**PF3D7_0628600, DNA methyltransferase 1-associated protein 1, putative in Plasmodium falciparum**

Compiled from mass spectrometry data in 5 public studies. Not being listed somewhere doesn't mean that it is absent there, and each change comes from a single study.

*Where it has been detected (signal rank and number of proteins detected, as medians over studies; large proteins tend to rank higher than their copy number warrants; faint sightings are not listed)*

gametocytes	no. 1200 of 4300 (1 study)
cultured cells (Plasmodium falciparum with Homo sapiens)	no. 1200 of 2500 (1 study)
cultured cells	no. 1600 of 3800 (2 studies, 1300 to 1800)
asexual blood stage (Plasmodium falciparum with Homo sapiens)	no. 2800 of 5900 (1 study)

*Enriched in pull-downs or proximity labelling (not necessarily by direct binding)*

PF3D7_1451200-GFP pull-down vs control beads [GFP-trap pull-downs from nuclear extract of mixed-stage asexual Plasmodium falciparum 3D7 parasites]: 3.8× (n=4)
BDP2-HA pull-down vs control beads [anti-HA pull-downs from nuclear extract of mixed-stage asexual Plasmodium falciparum 3D7 parasites]: 7× (n=4)